== Equus caballus PLN phospholamban ==

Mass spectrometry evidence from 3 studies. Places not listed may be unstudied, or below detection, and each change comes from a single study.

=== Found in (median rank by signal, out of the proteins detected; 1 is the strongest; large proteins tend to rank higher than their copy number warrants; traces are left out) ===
- left atrium | #650 of 3100 (3 studies, 420 to 2400)
- right atrium | #1000 of 3900 (2 studies, 540 to 1500)
- left ventricle | #1000 of 3600 (2 studies, 760 to 1300)
- right ventricle | #1400 of 4600 (1 study)